Myelin-oligodendrocyte glycoprotein (Mog) in Mus musculus [Q61885]

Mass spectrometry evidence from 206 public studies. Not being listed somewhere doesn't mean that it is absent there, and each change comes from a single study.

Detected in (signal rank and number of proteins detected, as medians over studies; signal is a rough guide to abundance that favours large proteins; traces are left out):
  corpus callosum: no. 87 of 5100 (2 studies, 52 to 120)
  spinal cord: no. 100 of 3300 (6 studies, 26 to 910)
  hypothalamus: no. 130 of 5000 (8 studies, middle half 110 to 150)
  striatum: no. 140 of 4700 (11 studies, middle half 110 to 470)
  ventral mesencephalon: no. 85 of 1500 (1 study)
  brainstem: no. 160 of 5000 (2 studies, 35 to 300)
  thalamus: no. 180 of 5200 (2 studies, 100 to 260)
  medial forebrain bundle: no. 99 of 1500 (1 study)
  ventral tegmental area: no. 160 of 3200 (1 study)
  caudate putamen: no. 120 of 1500 (1 study)
  cerebellum: no. 230 of 3500 (12 studies, middle half 140 to 470)
  Purkinje cells: no. 210 of 2600 (1 study)
  hippocampus: no. 280 of 4000 (50 studies, middle half 160 to 420)
  cerebral cortex: no. 340 of 4800 (14 studies, middle half 220 to 620)
  brain: no. 330 of 4400 (42 studies, middle half 180 to 480)
  dentate gyrus: no. 360 of 3800 (2 studies, 300 to 420)
  cortex: no. 300 of 2500 (5 studies, 150 to 350)
  nucleus accumbens: no. 300 of 1700 (4 studies, 250 to 2000)
  circle of Willis: no. 480 of 4000 (1 study)
  frontal cortex: no. 600 of 4200 (3 studies, 220 to 4200)
  astrocytes: no. 800 of 6200 (1 study)
  hippocampal CA pyramidal cell layer: no. 630 of 3800 (1 study)
  forebrain: no. 710 of 4700 (2 studies, 660 to 760)
  motor cortex: no. 500 of 2100 (1 study)
  hippocampal graft (Homo sapiens with Mus musculus): no. 1000 of 7600 (1 study)
  midbrain: no. 840 of 5100 (1 study)
  prefrontal cortex: no. 1100 of 5600 (4 studies, 690 to 1700)
  olfactory bulb: no. 940 of 3200 (2 studies, 260 to 1600)
  cerebral microvessels: no. 970 of 2300 (1 study)
  cerebrospinal fluid: no. 920 of 1900 (3 studies, 800 to 970)
  medial prefrontal cortex: no. 1000 of 2400 (1 study)
  dentate gyrus granule cell layer: no. 1300 of 3700 (1 study)
  brain endothelial cells: no. 1600 of 4900 (4 studies, 930 to 2000)
  microglia: no. 1800 of 6300 (7 studies, 520 to 6100)
  hippocampal slice culture: no. 1000 of 1700 (1 study)
  dorsal root ganglion: no. 2900 of 6600 (2 studies, 1900 to 3900)
  spinal cord macrophages: no. 5200 of 8400 (1 study)

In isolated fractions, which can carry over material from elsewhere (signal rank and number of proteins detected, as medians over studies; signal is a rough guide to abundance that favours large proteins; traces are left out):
  brain and spinal cord, myelin: no. 4 of 4400 (1 study)
  brain, myelin: no. 4 of 640 (5 studies, 3 to 20)
  spinal cord, insoluble fraction: no. 23 of 3800 (1 study)
  striatum, synaptosomes: no. 140 of 7800 (1 study)
  hippocampus, P2 membrane fraction: no. 120 of 2900 (1 study)
  striatum, crude synaptosomes: no. 100 of 830 (1 study)
  synaptosomes: no. 220 of 2300 (2 studies, 200 to 230)
  cerebral cortex, synaptic fraction: no. 190 of 1700 (1 study)
  cerebral cortex, synaptosomes: no. 400 of 6400 (2 studies, 260 to 540)
  hippocampus, synaptosomes: no. 350 of 4800 (5 studies, 200 to 1100)
  striatum, extracellular vesicles: no. 150 of 790 (1 study)
  frontal cortex, synaptosomes: no. 300 of 2800 (1 study)
  brain, synaptoneurosomes: no. 420 of 4300 (1 study)
  cerebellum, synaptic membranes: no. 360 of 3000 (1 study)
  striatum, synaptic membranes: no. 360 of 3000 (1 study)
  brain, membranes: no. 500 of 3900 (3 studies, 22 to 610)
  brain, mitochondria: no. 430 of 2700 (2 studies, 220 to 650)
  forebrain, integral membranes: no. 370 of 1900 (1 study)
  brain, extracellular vesicles: no. 420 of 2100 (3 studies, 94 to 450)
  inferior colliculus, synaptosome-enriched P2 fraction: no. 640 of 4700 (1 study)
  hippocampus, synaptic membranes: no. 570 of 2900 (1 study)
  brain, synaptic vesicles: no. 620 of 3100 (1 study)
  striatum synaptosomes, synaptosomes: no. 600 of 2500 (1 study)
  prefrontal cortex, synaptic membranes: no. 720 of 3100 (1 study)
  cerebral cortex, synaptoneurosomes: no. 1000 of 5500 (2 studies, 210 to 1800)
  cerebral cortex, cytosol: no. 1300 of 8200 (1 study)
  hippocampus, cytosol: no. 1400 of 7800 (1 study)
  brain microvessels, microvascular fragments: no. 1900 of 9100 (1 study)

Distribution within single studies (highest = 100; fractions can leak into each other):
  cerebellum 100, telencephalon 45, skeletal muscle 28, lung 26, down to spleen 19
  brain 100, kidney 13, liver 13
  microglia 100
  cerebellum 100, hippocampus 33, cerebral cortex 20
  brain 100, liver 10, kidney 8
  brain 100
  dorsal spinal cord 100, dorsal root ganglion 1, paw skin 1, sciatic nerve 1
  septum 100, striatum 83, tectum 72, cerebellum 43, down to olfactory bulb 25

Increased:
  Lamp2a knockout vs wild type, in cortex and hippocampus of mouse brain: 1.7x (n=3)
  aged vs postnatal day 25, in brain of mice: 4.2x (n=3)
  4 weeks vs 1 week of age, in brain of C57BL/6J mice: 110x (n=9)
  3 months vs 1 month old, wild type, in crude synaptic vesicle fraction from brains of mice: 2.1x (n=3)
  18 months vs 10 weeks of age, in frontal cortex of wild-type mice: 2x (n=4)
  4 weeks vs 1 week of age, in kidney of C57BL/6J mice: 3.4x (n=10)

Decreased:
  Pex2 knockout vs control, in cerebellum of 10-day-old mice: 2.6x (n=5)
  heterozygous Chchd10 mutant knock-in vs wild type, in heart tissue of mice: 1.3x (n=4)

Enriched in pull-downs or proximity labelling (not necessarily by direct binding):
  astrocyte TurboID endfoot pull-down vs tdTomato control pull-down, both PBS-injected, in streptavidin pull-downs of biotinylated proteins from isolated cortical blood vessels of adult mice with astrocyte-specific AAV expression: 3.1x (n=3)
  astrocyte TurboID endfoot pull-down vs tdTomato control pull-down, both LPS-injected, in streptavidin pull-downs of biotinylated proteins from isolated cortical blood vessels of adult mice with astrocyte-specific AAV expression: 3.5x (n=3)
  PSD95-TurboID in stratum oriens vs control TurboID, in biotinylated proteins captured from hippocampal CA1 of mice: 2.7x (n=4)

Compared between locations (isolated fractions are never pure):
  isolated brain endothelial cells vs full brain tissue, in Mus musculus: 17x lower (n=4)
  cerebellum vs hippocampus, males, in Mus musculus synaptic membranes: 1.6x higher (n=4)
  dentate gyrus granule cells vs CA pyramidal cells, in Mus musculus: 2.3x lower (n=2)
  dorsal spinal cord vs dorsal root ganglia, in Mus musculus: 76x higher (n=6)
  kidney vs brain, in Mus musculus: 7.8x lower (n=2)
  kidney vs brain, in Mus musculus: 13x lower (n=2)
  liver vs brain, in Mus musculus: 7.9x lower (n=2)
  liver vs brain, in Mus musculus: 9.8x lower (n=2)